# TRX9 (Thioredoxin H9) in Arabidopsis thaliana

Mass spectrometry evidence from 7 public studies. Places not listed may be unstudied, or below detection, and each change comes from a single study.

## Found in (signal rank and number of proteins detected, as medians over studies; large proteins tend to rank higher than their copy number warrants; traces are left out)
  root: rank 2400 of 6600 (3 studies, 1000 to 5100)
  whole plant: rank 3600 of 8400 (2 studies, 3000 to 4200)

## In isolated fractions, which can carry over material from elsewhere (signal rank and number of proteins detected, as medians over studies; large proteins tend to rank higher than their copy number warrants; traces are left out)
  root, plasma membrane: rank 1300 of 4800 (1 study)

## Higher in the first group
  8-day-old dark-grown seedlings of Arabidopsis thaliana | lon1-1 mutant vs wild type Col-0 | 1.8× (n=3)
  Arabidopsis thaliana Col-0 plants | nitrogen starvation vs control with nitrogen | 4.1× (n=4)
  Arabidopsis thaliana plants | nitrogen starvation vs control with nitrogen, in atg5 knockout | 2.9× (n=4)